ATP synthase subunit b, chloroplastic (atpF) in Glycine max

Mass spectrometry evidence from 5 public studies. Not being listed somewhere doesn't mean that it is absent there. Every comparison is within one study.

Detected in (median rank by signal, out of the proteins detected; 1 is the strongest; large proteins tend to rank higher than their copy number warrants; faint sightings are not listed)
- leaf [#210 of 1800 (4 studies, 94 to 660)]
- leaf (Glycine max with Tetranychus urticae) [#220 of 840 (1 study)]
- root [#1800 of 5500 (1 study)]

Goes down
- leaves of soybean plants (Glycine max); Tetranychus urticae infestation (21 days) vs not infested: 2.1x (n=3)